Title: Erlin-1 (Erlin1), Rattus norvegicus

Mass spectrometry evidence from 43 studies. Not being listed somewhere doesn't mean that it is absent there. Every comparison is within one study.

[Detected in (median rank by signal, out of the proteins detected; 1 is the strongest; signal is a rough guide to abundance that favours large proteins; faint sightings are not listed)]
• R28 cells; rank 400 of 4200 (1 study)
• spermatids; rank 640 of 4200 (1 study)
• spermatocytes; rank 700 of 4300 (1 study)
• biotube graft; rank 780 of 1600 (1 study)
• INS-1 cells; rank 1400 of 5000 (1 study)
• trigeminal ganglion; rank 1500 of 4800 (1 study)
• Sertoli cells; rank 1500 of 4400 (1 study)
• INS-1E cells; rank 2000 of 6300 (2 studies, 1500 to 2400)
• submandibular gland; rank 1900 of 4700 (1 study)
• NR8383 cells; rank 2200 of 6000 (1 study)
• testis; rank 1900 of 4400 (2 studies, 1700 to 2200)
• bone marrow mesenchymal stromal cells; rank 2700 of 7300 (1 study)
• prostate; rank 2100 of 3900 (1 study)
• astrocytes; rank 2100 of 3700 (1 study)
• liver; rank 2200 of 3900 (6 studies, 1500 to 2500)
• frontal cortex; rank 2900 of 6700 (1 study)
• medial prefrontal cortex; rank 2400 of 4500 (1 study)
• PC12 cells; rank 2300 of 3600 (1 study)
• lung; rank 3400 of 7600 (2 studies, 3200 to 3700)
• neurointermediate lobe of pituitary; rank 3500 of 7400 (2 studies, 3400 to 3600)
• heart; rank 3200 of 5500 (2 studies, 2800 to 3600)
• cortical neurons; rank 3000 of 4700 (1 study)
• kidney; rank 3800 of 7300 (3 studies, 3200 to 4700)
• hippocampus; rank 3800 of 6800 (4 studies, 2000 to 5000)
• cultured neuronal cells; rank 3700 of 6300 (1 study)
• spinal cord; rank 3900 of 6700 (2 studies, 3400 to 4300)
• glomerulus; rank 3700 of 6200 (1 study)
• cerebellum molecular layer; rank 3500 of 5100 (1 study)
• kidney tubules; rank 3900 of 5900 (1 study)
• heart primordium; rank 4800 of 7200 (1 study)

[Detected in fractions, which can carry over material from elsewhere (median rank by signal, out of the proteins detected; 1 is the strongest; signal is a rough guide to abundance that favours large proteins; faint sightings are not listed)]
• L6 myoblasts, membranes; rank 840 of 6200 (1 study)
• INS-1E cells, membranes; rank 1100 of 9300 (1 study)
• liver, microsomes; rank 970 of 5400 (1 study)
• INS-1E cells, nucleus; rank 2600 of 9300 (1 study)

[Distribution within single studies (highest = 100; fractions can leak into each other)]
• testis 100, kidney 34, lung 33, skeletal muscle 24
• fractions of INS-1E cells: membranes 100, whole 37, nucleus 33

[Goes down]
• membrane-enriched fraction of rat L6 myoblast cell line differentiated into myotubes | 3 days of differentiation vs undifferentiated myoblasts | 1.9× (n=3)
• membrane-enriched fraction of rat L6 myoblast cell line differentiated into myotubes | 7-day myotubes vs undifferentiated myoblasts | 2.5× (n=3)

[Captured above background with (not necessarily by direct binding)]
• streptavidin pull-downs of pacSph-labelled sphingolipid-protein complexes from Sgpl1-knockout rat Ins1E cells | UV crosslinking vs no UV, after pacSph labelling | 4.3× (n=4, technical repeats)

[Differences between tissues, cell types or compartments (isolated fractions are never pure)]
• Rattus norvegicus INS-1E cells | membrane fraction vs total lysate | 2.2× higher (n=3)
• Rattus norvegicus | testis vs kidney | 3× higher (n=4)